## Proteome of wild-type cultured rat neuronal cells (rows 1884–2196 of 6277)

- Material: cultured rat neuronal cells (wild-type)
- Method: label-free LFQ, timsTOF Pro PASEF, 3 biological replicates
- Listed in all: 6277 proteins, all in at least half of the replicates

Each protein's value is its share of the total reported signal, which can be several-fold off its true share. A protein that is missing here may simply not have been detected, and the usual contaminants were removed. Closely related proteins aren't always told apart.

| rank | gene | protein id | description | abundance (ppm) |
| --- | --- | --- | --- | --- |
| 1884 | Apip | D3ZUI1 | Methylthioribulose-1-phosphate dehydratase | 90 |
| 1885 | Zmpste24 | D4A5K6 | CAAX prenyl protease | 90 |
| 1886 | Smarcc2 | D4A510 | SWI/SNF related, matrix associated, actin dependent regulator of chromatin, subfamily c, member 2 | 90 |
| 1887 | Sult4a1 | P63047 | Sulfotransferase 4A1 | 90 |
| 1888 | Rnf14 | B2GV23 | RBR-type E3 ubiquitin transferase | 90 |
| 1889 | Rrp12 | M0R3M8 | Ribosomal RNA processing 12 | 89 |
| 1890 | Ggt7 | Q99MZ4 | Glutathione hydrolase 7 | 89 |
| 1891 | Ctsf | Q499S6 | Cathepsin F | 89 |
| 1892 | Bst2 | Q811A2 | Bone marrow stromal antigen 2 | 89 |
| 1893 | Cnnm2 | Q5U2P1 | Metal transporter CNNM2 | 89 |
| 1894 | Elac2 | Q8CGS5 | Zinc phosphodiesterase ELAC protein 2 | 89 |
| 1895 | Fam120a | D4AB03 | Family with sequence similarity 120 member A | 89 |
| 1896 | Cept1 | Q6AXM5 | Choline/ethanolaminephosphotransferase 1 | 89 |
| 1897 | Cirbp | P60825 | Cold-inducible RNA-binding protein | 89 |
| 1898 | Atp2b4 | Q64542 | Plasma membrane calcium-transporting ATPase 4 | 89 |
| 1899 | Chchd2 | Q5BJB3 |  | 88 |
| 1900 | Mboat7 | G3V7N6 | Leukocyte receptor cluster member 4 | 88 |
| 1901 | Mrpl17 | Q6PDW6 | Large ribosomal subunit protein bL17m | 88 |
| 1902 | Cmbl | Q7TP52 | Carboxymethylenebutenolidase homolog | 88 |
| 1903 | Fuca2 | Q6AYS4 | Plasma alpha-L-fucosidase | 88 |
| 1904 | Vps13a | D4A899 | Vacuolar protein sorting 13 homolog A | 88 |
| 1905 | Cryzl1 | Q5XI39 | Crystallin zeta like 1 | 88 |
| 1906 | Ak2 | P29410 | Adenylate kinase 2, mitochondrial | 88 |
| 1907 | Sec24d | G3V9S9 | SEC24 homolog D, COPII coat complex component | 88 |
| 1908 | Rae1 | Q3SWS8 | mRNA export factor | 88 |
| 1909 | Chmp6 | D3ZDR2 | Charged multivesicular body protein 6 | 87 |
| 1910 | Sirpa | P97710 | Tyrosine-protein phosphatase non-receptor type substrate 1 | 87 |
| 1911 | Xpo7 | A0A0G2JWA3 | Exportin 7 | 87 |
| 1912 | Gdpd1 | Q0VGK4 | Lysophospholipase D GDPD1 | 87 |
| 1913 | Atg4b | A0A0G2QC33 | Cysteine protease ATG4B | 87 |
| 1914 | Mff | Q4KM98 | Mitochondrial fission factor | 87 |
| 1915 | Emc1 | D4A994 | ER membrane protein complex subunit 1 | 87 |
| 1916 | Uba6 | D4A8H3 | Ubiquitin-like modifier-activating enzyme 6 | 87 |
| 1917 | Tmem160 | D3ZZU4 |  | 87 |
| 1918 | Fkbp15 | D4AE06 | Peptidyl-prolyl cis-trans isomerase | 87 |
| 1919 | Wdr5 | Q498M4 | WD repeat-containing protein 5 | 87 |
| 1920 | Paf1 | Q4V886 | RNA polymerase II-associated factor 1 homolog | 87 |
| 1921 | Wls | Q6P689 | Protein wntless homolog | 87 |
| 1922 | RGD1302996 | Q6MG12 | Uncharacterized protein C6orf136 homolog | 87 |
| 1923 | Jup | Q6P0K8 | Junction plakoglobin | 87 |
| 1924 | Cotl1 | B0BNA5 | Coactosin-like protein | 87 |
| 1925 | Mat2b | Q5U2R0 | Methionine adenosyltransferase 2 subunit beta | 87 |
| 1926 | Oga | Q8VIJ5 | Protein O-GlcNAcase | 87 |
| 1927 | Vps13c | D4A4K4 | Vacuolar protein sorting 13 homolog C | 87 |
| 1928 | Eef1e1 | B2RYN3 |  | 86 |
| 1929 | Clns1a | Q04753 | Methylosome subunit pICln | 86 |
| 1930 | Hnrnpr | Q566E4 | Heterogeneous nuclear ribonucleoprotein Q | 86 |
| 1931 | Slk | O08815 | STE20-like serine/threonine-protein kinase | 86 |
| 1932 | Ppp2r5a | D3ZDI7 | Serine/threonine-protein phosphatase 2A 56 kDa regulatory subunit | 86 |
| 1933 | Dcaf7 | B2RZ68 |  | 86 |
| 1934 | Braf | F1M9C3 | non-specific serine/threonine protein kinase | 86 |
| 1935 | Slc25a22 | A0A0G2K5L2 | Mitochondrial glutamate carrier 1 | 86 |
| 1936 | Gsta6 | Q6AXY0 | Glutathione S-transferase A6 | 86 |
| 1937 | Pus7 | D4ADZ9 | Pseudouridylate synthase 7 homolog | 86 |
| 1938 | Stk26 | F1LXV3 | non-specific serine/threonine protein kinase | 86 |
| 1939 | Ppp1cc | P63088 | Serine/threonine-protein phosphatase PP1-gamma catalytic subunit | 86 |
| 1940 | Ccdc186 | A0A0G2K8K1 | Coiled-coil domain containing 186 | 85 |
| 1941 | Dnaja4 | Q4QR73 | DnaJ (Hsp40) homolog, subfamily A, member 4 | 85 |
| 1942 | Eif2ak2 | Q63184 | Interferon-induced, double-stranded RNA-activated protein kinase | 85 |
| 1943 | Cd276 | Q7TPB4 | CD276 antigen | 85 |
| 1944 | Vps51 | F1M4I4 | Vacuolar protein sorting-associated protein 51 homolog | 85 |
| 1945 | Cyfip1 | D4A8H8 | Cytoplasmic FMR1-interacting protein | 85 |
| 1946 | Mtmr9 | Q8K3W5 | Myotubularin-related protein | 85 |
| 1947 | Rbm8a | Q27W01 | RNA-binding protein 8A | 85 |
| 1948 | Qsox1 | Q6IUU3 | Sulfhydryl oxidase 1 | 85 |
| 1949 | Hadh | Q9WVK7 | Hydroxyacyl-coenzyme A dehydrogenase, mitochondrial | 85 |
| 1950 | Marchf5 | B0BNF6 | E3 ubiquitin-protein ligase MARCHF5 | 85 |
| 1951 | Flot2 | Q9Z2S9 | Flotillin-2 | 85 |
| 1952 | Tom1l2 | A0A0G2K9L2 | Target of myb1 like 2 membrane trafficking protein | 85 |
| 1953 | Npc1 | G3V7K5 | NPC intracellular cholesterol transporter 1 | 85 |
| 1954 | Herc4 | Q5PQN1 | Probable E3 ubiquitin-protein ligase HERC4 | 85 |
| 1955 | Ddx23 | G3V9M1 | RNA helicase | 85 |
| 1956 | Sec61gl2 | A0A0G2K7E7 | Protein transport protein Sec61 subunit gamma | 84 |
| 1957 | Trpc4ap | Q5M940 | Trpc4ap protein | 84 |
| 1958 | Pnpla6 | D3ZRF6 | Patatin-like phospholipase domain containing 6 | 84 |
| 1959 | Gosr2 | O35165 | Golgi SNAP receptor complex member 2 | 84 |
| 1960 | Eif2b1 | Q64270 | Translation initiation factor eIF2B subunit alpha | 84 |
| 1961 | Ostc | B0K025 | Oligosaccharyltransferase complex subunit OSTC | 84 |
| 1962 | Mgarp | D4A4W7 | Mitochondria-localized glutamic acid-rich protein | 84 |
| 1963 | Gyg1 | O08730 | Glycogenin-1 | 84 |
| 1964 | Sqle | P52020 | Squalene monooxygenase | 84 |
| 1965 | Naa25 | Q6QI44 | N-alpha-acetyltransferase 25, NatB auxiliary subunit | 84 |
| 1966 | Vps4a | Q793F9 | Vacuolar protein sorting-associated protein 4A | 84 |
| 1967 | Arfgap2 | Q3MID3 | ADP-ribosylation factor GTPase-activating protein 2 | 84 |
| 1968 | Sptlc1 | D4A2H2 | Serine palmitoyltransferase 1 | 84 |
| 1969 | Ncoa7 | F1LWN1 | Nuclear receptor coactivator 7 | 84 |
| 1970 | Ap3m1 | P53676 | AP-3 complex subunit mu-1 | 83 |
| 1971 | Stk38 | G3V9Q4 | non-specific serine/threonine protein kinase | 83 |
| 1972 | Pfdn1 | D3ZX38 | Prefoldin subunit 1 | 83 |
| 1973 | Rab4a | P05714 | Ras-related protein Rab-4A | 83 |
| 1974 | Sqstm1 | O08623 | Sequestosome-1 | 83 |
| 1975 | Prkaa1 | P54645 | 5'-AMP-activated protein kinase catalytic subunit alpha-1 | 83 |
| 1976 | Nolc1 | P41777 | Nucleolar and coiled-body phosphoprotein 1 | 83 |
| 1977 | Lamtor1 | Q6P791 | Ragulator complex protein LAMTOR1 | 83 |
| 1978 | Tbl1x | B2RZA6 | Tbl1x protein | 83 |
| 1979 | Tmem97 | Q5U3Y7 | Sigma intracellular receptor 2 | 83 |
| 1980 | Setd3 | G3V6U9 | Actin-histidine N-methyltransferase | 83 |
| 1981 | Srp19 | B2RZ66 | Signal recognition particle 19 kDa protein | 83 |
| 1982 | Ampd2 | Q02356 | AMP deaminase 2 | 83 |
| 1983 | Pmm1 | Q5RK25 | Phosphomannomutase | 83 |
| 1984 | Pgp | D3ZDK7 | Glycerol-3-phosphate phosphatase | 83 |
| 1985 | Akap9 | A0A0G2K548 | A-kinase anchoring protein 9 | 83 |
| 1986 | Fbxo22 | Q32Q88 | F-box protein 22 | 83 |
| 1987 | Rab18 | Q5EB77 | Ras-related protein Rab-18 | 83 |
| 1988 | Spint2 | Q6P796 | Kunitz-type protease inhibitor 2 | 83 |
| 1989 | Trmt1 | A0A140UHW6 | tRNA (guanine(26)-N(2))-dimethyltransferase | 82 |
| 1990 | Ergic1 | F1LU48 | Endoplasmic reticulum-Golgi intermediate compartment protein | 82 |
| 1991 | Ppp2r5d | F1MAA3 | Serine/threonine-protein phosphatase 2A 56 kDa regulatory subunit | 82 |
| 1992 | Magoh | Q27W02 | Protein mago nashi homolog | 82 |
| 1993 | Ppp4c | Q5BJ92 | Serine/threonine-protein phosphatase 4 catalytic subunit | 82 |
| 1994 | Ube2g1 | P62255 | Ubiquitin-conjugating enzyme E2 G1 | 82 |
| 1995 | Elavl1 | B5DF91 | ELAV-like protein 1 | 82 |
| 1996 | Eif1 | B0K008 | Eukaryotic translation initiation factor 1 | 82 |
| 1997 | Tmem87a | D4A017 | Transmembrane protein 87A | 82 |
| 1998 | Rab34 | Q5U1Y1 | Ras-related protein Rab-34 | 82 |
| 1999 | Numa1 | F7FF45 | Nuclear mitotic apparatus protein 1 | 82 |
| 2000 | Ndufs5 | B5DEL8 | NADH dehydrogenase [ubiquinone] iron-sulfur protein 5 | 82 |
| 2001 | Usp15 | Q9R085 | Ubiquitin carboxyl-terminal hydrolase 15 | 82 |
| 2002 | Dctn4 | Q9QUR2 | Dynactin subunit 4 | 82 |
| 2003 | Faf1 | Q924K2 | FAS-associated factor 1 | 82 |
| 2004 | Rbm25l1 | D3Z8R4 |  | 82 |
| 2005 | Sec24a | D3ZZA8 | SEC24 homolog A, COPII coat complex component | 82 |
| 2006 | Nudt16l1 | B0BNG7 | Tudor-interacting repair regulator protein | 82 |
| 2007 | Vps16 | Q642A9 |  | 82 |
| 2008 | Arpin | D4A1B2 | Arpin | 81 |
| 2009 | Bag5 | Q5QJC9 | BAG family molecular chaperone regulator 5 | 81 |
| 2010 | Actl6a | Q4KM87 | Actin-like protein 6A | 81 |
| 2011 | Ralb | P36860 | Ras-related protein Ral-B | 81 |
| 2012 | Bclaf1 | B1WC16 | BCL2-associated transcription factor 1, isoform CRA_a | 81 |
| 2013 | Ap3b2 | D4AE00 | AP-3 complex subunit beta | 81 |
| 2014 | Abi1 | Q9QZM5 | Abl interactor 1 | 81 |
| 2015 | Zc2hc1a | B5DF95 | Zinc finger C2HC domain-containing protein 1A | 81 |
| 2016 | Uqcc1 | Q32Q54 | Ubiquinol-cytochrome c reductase complex assembly factor 1 | 81 |
| 2017 | Pvr | Q9R1E1 | Tumor-associated glycoprotein E4 | 81 |
| 2018 | Nagk | P81799 | N-acetyl-D-glucosamine kinase | 81 |
| 2019 | Sec13 | Q5XFW8 | Protein SEC13 homolog | 81 |
| 2020 | Ndufs6 | D3ZCZ9 | NADH dehydrogenase [ubiquinone] iron-sulfur protein 6, mitochondrial | 81 |
| 2021 | Abcc1 | Q8CG09 | Multidrug resistance-associated protein 1 | 81 |
| 2022 | P2rx2 | P49653 | P2X purinoceptor 2 | 81 |
| 2023 | Ptprf | G3V8P4 | Protein-tyrosine-phosphatase | 81 |
| 2024 | Gch1 | P22288 | GTP cyclohydrolase 1 | 81 |
| 2025 | Arfgap3 | Q4KLN7 | ADP-ribosylation factor GTPase-activating protein 3 | 81 |
| 2026 | Plod3 | Q5U367 | Multifunctional procollagen lysine hydroxylase and glycosyltransferase LH3 | 80 |
| 2027 | Cnp | P13233 | 2',3'-cyclic-nucleotide 3'-phosphodiesterase | 80 |
| 2028 | Abr | A0A0G2JZZ7 | Active breakpoint cluster region-related protein | 80 |
| 2029 | Paip1 | D3ZZF8 | Poly(A) binding protein interacting protein 1 | 80 |
| 2030 | Arl2 | O08697 | ADP-ribosylation factor-like protein 2 | 80 |
| 2031 | Nasp | Q66HD3 | Nuclear autoantigenic sperm protein | 80 |
| 2032 | Gapvd1 | D4A022 | GTPase activating protein and VPS9 domains 1 | 80 |
| 2033 | Prpf40a | D3ZJ92 | Pre-mRNA-processing factor 40 homolog A | 80 |
| 2034 | Cybc1 | Q6AYA6 | Cytochrome b-245 chaperone 1 | 80 |
| 2035 | Impdh1 | D3ZLZ7 | Inosine-5'-monophosphate dehydrogenase 1 | 80 |
| 2036 | Tgfb1 | P17246 | Transforming growth factor beta-1 proprotein | 80 |
| 2037 | Nosip | D3ZH12 | Nitric oxide synthase-interacting protein | 80 |
| 2038 | Coro1c | G3V624 | Coronin | 80 |
| 2039 | Rufy3 | A0A0G2K6A9 | RUN and FYVE domain containing 3 | 80 |
| 2040 | Plxna3 | D3ZPX4 | Plexin-A3 | 80 |
| 2041 | Rhog | Q32PX6 | Rho-related GTP-binding protein RhoG | 80 |
| 2042 | Pitrm1 | A0A0G2K6D5 | Presequence protease, mitochondrial | 80 |
| 2043 | Nsg1 | P02683 | Neuronal vesicle trafficking-associated protein 1 | 80 |
| 2044 | Ptgfrn | Q62786 | Prostaglandin F2 receptor negative regulator | 80 |
| 2045 | Brcc3 | B2RYM5 | Lys-63-specific deubiquitinase BRCC36 | 80 |
| 2046 | Irgq | A0A0G2K1U9 |  | 79 |
| 2047 | Metap1 | D3ZE72 | Methionine aminopeptidase 1 | 79 |
| 2048 | Stx16 | A0A0G2K528 | Syntaxin 16 | 79 |
| 2049 | Comt | P22734 | Catechol O-methyltransferase | 79 |
| 2050 | Fermt2 | Q5XI19 | Fermitin family homolog 2 (Drosophila) | 79 |
| 2051 | Tmtc3 | D3ZUJ8 | dolichyl-phosphate-mannose--protein mannosyltransferase | 79 |
| 2052 | Gsk3b | P18266 | Glycogen synthase kinase-3 beta | 79 |
| 2053 | Tmem181 | B4F7D5 | RGD1566403 protein | 79 |
| 2054 | Zfyve19 | Q499R6 | Abscission/NoCut checkpoint regulator | 79 |
| 2055 | Crip1 | P63255 | Cysteine-rich protein 1 | 79 |
| 2056 | Praf2 | A0A0G2JTX2 | PRA1 family protein | 79 |
| 2057 | Idi1 | O35760 | Isopentenyl-diphosphate Delta-isomerase 1 | 79 |
| 2058 | Rbm12 | Q6XLI7 | RNA-binding protein 12 | 79 |
| 2059 | Fuca1 | P17164 | Tissue alpha-L-fucosidase | 79 |
| 2060 | Prpf31 | D3ZI68 | U4/U6 small nuclear ribonucleoprotein Prp31 | 79 |
| 2061 | Ppp1r12a | Q10728 | Protein phosphatase 1 regulatory subunit 12A | 79 |
| 2062 | Gcn1 | F1LRI5 | Stalled ribosome sensor GCN1 | 79 |
| 2063 | Daam1 | D4ABM3 | Dishevelled associated activator of morphogenesis 1 | 79 |
| 2064 | Trim2 | D3ZQG6 | Tripartite motif-containing protein 2 | 79 |
| 2065 | Mrto4 | B5DF25 | Ribosome assembly factor mrt4 | 79 |
| 2066 | Apoo | M0R7G4 | MICOS complex subunit | 79 |
| 2067 | Snap29 | Q9Z2P6 | Synaptosomal-associated protein 29 | 79 |
| 2068 | Stam2 | Q5XHY7 | Signal transducing adapter molecule 2 | 79 |
| 2069 | Cd82 | O70352 | CD82 antigen | 79 |
| 2070 | Srm | Q99MI5 | Spermidine synthase | 79 |
| 2071 | Gpat3 | Q4V8J4 | Glycerol-3-phosphate acyltransferase 3 | 79 |
| 2072 | Snx4 | E9PU13 | Sorting nexin 4 | 79 |
| 2073 | Pex14 | Q642G4 | Peroxisomal membrane protein PEX14 | 78 |
| 2074 | Sv2a | Q02563 | Synaptic vesicle glycoprotein 2A | 78 |
| 2075 | Mfsd6 | D3ZCJ3 | Major facilitator superfamily domain-containing protein 6 | 78 |
| 2076 | Nudt14 | D4A1D4 | Uridine diphosphate glucose pyrophosphatase NUDT14 | 78 |
| 2077 | Derl1 | Q5RKH9 | Derlin | 78 |
| 2078 | Rab3gap2 | F1LMT8 | RAB3 GTPase activating non-catalytic protein subunit 2 | 78 |
| 2079 | Mtdh | Q9Z1W6 | Protein LYRIC | 78 |
| 2080 | Npdc1 | Q6AY81 | Neural proliferation, differentiation and control, 1 | 78 |
| 2081 | Decr1 | Q64591 | 2,4-dienoyl-CoA reductase [(3E)-enoyl-CoA-producing], mitochondrial | 78 |
| 2082 | Poldip2 | E9PT51 | Polymerase delta-interacting protein 2 | 78 |
| 2083 | Syt4 | P50232 | Synaptotagmin-4 | 78 |
| 2084 | Clasp2 | Q99JD4 | CLIP-associating protein 2 | 78 |
| 2085 | Maco1 | Q4V7D3 | Macoilin | 78 |
| 2086 | Gga1 | Q5FVF3 | Golgi associated, gamma adaptin ear containing, ARF binding protein 1 | 78 |
| 2087 | Ssbp1 | P28042 | Single-stranded DNA-binding protein, mitochondrial | 78 |
| 2088 | Snx15 | Q4V896 | Sorting nexin-15 | 78 |
| 2089 | Dap3 | A0A0G2K264 | Small ribosomal subunit protein mS29 | 77 |
| 2090 | Uchl5 | Q5HZY3 | Ubiquitin carboxyl-terminal hydrolase | 77 |
| 2091 | Elavl4 | O09032 | ELAV-like protein 4 | 77 |
| 2092 | Ube3a | A0A0G2JTH7 | HECT-type E3 ubiquitin transferase | 77 |
| 2093 | Tcea1 | Q4KLL0 | Transcription elongation factor A protein 1 | 77 |
| 2094 | Dmxl2 | F1M3W5 | Dmx-like 2 | 77 |
| 2095 | Pcid2 | F1MAF5 | PCI domain-containing protein 2 | 77 |
| 2096 | Serac1 | D4ACP8 | Protein SERAC1 | 77 |
| 2097 | Gtf2i | Q5U2Y1 | General transcription factor II-I | 77 |
| 2098 | Chd4 | E9PU01 | Chromodomain-helicase-DNA-binding protein 4 | 77 |
| 2099 | Morf4l1 | Q6AYU1 | Mortality factor 4-like protein 1 | 77 |
| 2100 | Abhd12 | Q6AYT7 | Lysophosphatidylserine lipase ABHD12 | 77 |
| 2101 | Ecpas | F1M446 | Ecm29 proteasome adaptor and scaffold | 77 |
| 2102 | Stim1 | P84903 | Stromal interaction molecule 1 | 77 |
| 2103 | Kif21a | D3ZCG2 | Kinesin-like protein | 77 |
| 2104 | Apmap | Q7TP48 | Adipocyte plasma membrane-associated protein | 77 |
| 2105 | Mrpl37 | Q6AXT0 | Large ribosomal subunit protein mL37 | 76 |
| 2106 | RT1-CE16 | P79589 | Class I MHC heavy chain RT1.A(N) antigen | 76 |
| 2107 | Samm50 | Q6AXV4 | Sorting and assembly machinery component 50 homolog | 76 |
| 2108 | Rexo4 | B1WBN4 | RNA exonuclease 4 | 76 |
| 2109 | Pabpn1 | G3V7Z8 | Polyadenylate-binding protein 2 | 76 |
| 2110 | Ldb1 | D3ZT89 | LIM domain binding 1 | 76 |
| 2111 | Tbc1d23 | D4AAH9 | TBC1 domain family member 23 | 76 |
| 2112 | Carm1 | Q4AE70 | Histone-arginine methyltransferase CARM1 | 76 |
| 2113 | Cpox | Q3B7D0 | Oxygen-dependent coproporphyrinogen-III oxidase, mitochondrial | 76 |
| 2114 | Nek9 | A0A0G2K8N9 | non-specific serine/threonine protein kinase | 76 |
| 2115 | Mettl14 | D4A701 | N(6)-adenosine-methyltransferase non-catalytic subunit METTL14 | 76 |
| 2116 | Skic2 | A0A0G2QC02 | SKI2 subunit of superkiller complex | 76 |
| 2117 | Dynlrb1 | P62628 | Dynein light chain roadblock-type 1 | 76 |
| 2118 | Rnf213 | F1M0R1 | Ring finger protein 213 | 76 |
| 2119 | Ttc1 | Q66H09 | Tetratricopeptide repeat protein 1 | 76 |
| 2120 | Inpp5b | F1LP71 | phosphoinositide 5-phosphatase | 76 |
| 2121 | Kdm1a | B3STT9 |  | 76 |
| 2122 | Casp3 | P55213 | Caspase-3 | 76 |
| 2123 | Mcm2 | D3ZP96 | DNA helicase | 76 |
| 2124 | Nudt3 | Q566C7 | Diphosphoinositol polyphosphate phosphohydrolase 1 | 75 |
| 2125 | Mrps22 | Q0D2L2 | Mitochondrial ribosomal protein S22 | 75 |
| 2126 | Tcof1 | D4A206 | Treacle ribosome biogenesis factor 1 | 75 |
| 2127 | P4ha1 | P54001 | Prolyl 4-hydroxylase subunit alpha-1 | 75 |
| 2128 | Ppp1r2 | P50411 | Protein phosphatase inhibitor 2 | 75 |
| 2129 | Bcl2l13 | D3ZT71 | Bcl2-like 13 | 75 |
| 2130 | Tnpo2 | D3ZER6 | Transportin 2 | 75 |
| 2131 | Tacc2 | D3ZXK3 | Transforming, acidic coiled-coil containing protein 2 | 75 |
| 2132 | Prnp | P13852 | Major prion protein | 75 |
| 2133 | Ncaph | D4A8M7 | Condensin complex subunit 2 | 75 |
| 2134 | Clip2 | O55156 | CAP-Gly domain-containing linker protein 2 | 75 |
| 2135 | Emc4 | D4A0W1 | ER membrane protein complex subunit 4 | 75 |
| 2136 | Uqcc2 | B5DFN3 | Ubiquinol-cytochrome-c reductase complex assembly factor 2 | 75 |
| 2137 | Lnpk | A0JN29 | Endoplasmic reticulum junction formation protein lunapark | 75 |
| 2138 | Kpna3 | Q56R18 | Importin subunit alpha | 75 |
| 2139 | Washc5 | F1M1B3 | WASH complex subunit 5 | 75 |
| 2140 | Pbdc1 | G3V6C3 | Polysaccharide biosynthesis domain containing 1 | 75 |
| 2141 | Mrpl24 | Q66H47 | Large ribosomal subunit protein uL24m | 75 |
| 2142 | Mavs | Q66HG9 | Mitochondrial antiviral-signaling protein | 75 |
| 2143 | Tmem43 | Q5XIP9 | Transmembrane protein 43 | 75 |
| 2144 | Golga3 | D3ZLD5 | Golgin A3 | 75 |
| 2145 | Spryd7 | Q5M7T2 | SPRY domain-containing protein 7 | 75 |
| 2146 | Afg3l2 | F1LN92 | AFG3 like matrix AAA peptidase subunit 2 | 74 |
| 2147 | Chp1 | P61023 | Calcineurin B homologous protein 1 | 74 |
| 2148 | Oxsr1 | D3ZUC9 | Serine/threonine-protein kinase OSR1 | 74 |
| 2149 | Fto | Q2A121 | Alpha-ketoglutarate-dependent dioxygenase FTO | 74 |
| 2150 | Hdac1 | Q4QQW4 | Histone deacetylase 1 | 74 |
| 2151 | Zpr1 | D3ZWN1 | Zinc finger protein ZPR1 | 74 |
| 2152 | Atp6ap2 | Q6AXS4 | Renin receptor | 74 |
| 2153 | Spint1 | Q6I750 | Kunitz-type protease inhibitor 1 | 74 |
| 2154 | Arrb1 | P29066 | Beta-arrestin-1 | 74 |
| 2155 | Pip4p1 | Q5PPM8 | Type 1 phosphatidylinositol 4,5-bisphosphate 4-phosphatase | 74 |
| 2156 | Lemd3 | F1LWZ8 | Inner nuclear membrane protein Man1 | 74 |
| 2157 | Ctnnbl1 | Q4V8K2 | Beta-catenin-like protein 1 | 74 |
| 2158 | Paics | P51583 | Bifunctional phosphoribosylaminoimidazole carboxylase/phosphoribosylaminoimidazole succinocarboxamide synthetase | 74 |
| 2159 | Rtn1 | Q64548 | Reticulon-1 | 74 |
| 2160 | Arhgef1 | Q9Z1I6 | Rho guanine nucleotide exchange factor 1 | 74 |
| 2161 | Qsox2 | D3ZP13 | Sulfhydryl oxidase | 74 |
| 2162 | Dbi | P11030 | Acyl-CoA-binding protein | 73 |
| 2163 | Hnrnph2 | Q6AY09 | Heterogeneous nuclear ribonucleoprotein H2 | 73 |
| 2164 | Pnpla7 | Q5BK26 | Patatin-like phospholipase domain-containing protein 7 | 73 |
| 2165 | Nup35 | Q68FY1 | Nucleoporin NUP35 | 73 |
| 2166 | Gpd1l | D3ZAP9 | Glycerol-3-phosphate dehydrogenase | 73 |
| 2167 | Emc8 | Q5FVL2 | ER membrane protein complex subunit 8 | 73 |
| 2168 | Actr10 | Q5M9F7 | Actin-related protein 10 | 73 |
| 2169 | Fech | D3ZBM3 | Ferrochelatase | 73 |
| 2170 | Psap | P10960 | Prosaposin | 73 |
| 2171 | Gripap1 | Q9JHZ4 | GRIP1-associated protein 1 | 73 |
| 2172 | Tax1bp3 | A0A1W2Q5Z6 | Tax1-binding protein 3 | 73 |
| 2173 | Nup205 | D4A7R3 | Nucleoporin 205 | 73 |
| 2174 | Mon2 | D3ZCG3 | Protein MON2 homolog | 73 |
| 2175 | Jpt2 | Q5BK20 | Jupiter microtubule associated homolog 2 | 73 |
| 2176 | Il18 | P97636 | Interleukin-18 | 73 |
| 2177 | Cnot1 | G3V7M0 | CCR4-NOT transcription complex, subunit 1 | 73 |
| 2178 | Cbl | D3ZV15 | E3 ubiquitin-protein ligase CBL | 73 |
| 2179 | Rogdi | Q4V7D2 | Protein rogdi homolog | 73 |
| 2180 | Chmp2b | F1M8B7 | Charged multivesicular body protein 2B | 73 |
| 2181 | Abcb6 | O70595 | ATP-binding cassette sub-family B member 6 | 73 |
| 2182 | Cdk11b | D4A3G2 | Cyclin-dependent kinase 11B | 73 |
| 2183 | Cdk6 | F1MA87 | cyclin-dependent kinase | 72 |
| 2184 | Slc39a6 | Q4V887 | Zinc transporter ZIP6 | 72 |
| 2185 | Plcb3 | Q99JE6 | 1-phosphatidylinositol 4,5-bisphosphate phosphodiesterase beta-3 | 72 |
| 2186 | Lsm14a | B2GV58 | Lsm14a protein | 72 |
| 2187 | Ogfr | Q9QXY4 | Opioid growth factor receptor | 72 |
| 2188 | Mtcl1 | D4A5D4 | Microtubule crosslinking factor 1 | 72 |
| 2189 | Ppil3 | Q812D3 | Peptidyl-prolyl cis-trans isomerase-like 3 | 72 |
| 2190 | Psen2 | O88777 | Presenilin-2 | 72 |
| 2191 | Clpx | Q5U2U0 | ATP-dependent clpX-like chaperone, mitochondrial | 72 |
| 2192 | Ptprn2 | Q63475 | Receptor-type tyrosine-protein phosphatase N2 | 72 |
| 2193 | Rasa1 | P50904 | Ras GTPase-activating protein 1 | 72 |
| 2194 | Zc3h15 | Q6U6G5 | Zinc finger CCCH domain-containing protein 15 | 72 |
| 2195 | Chchd6 | D4A7N1 | MICOS complex subunit Mic25 | 72 |
| 2196 | Lman2l | F7F3Z1 | Lectin, mannose-binding 2-like | 72 |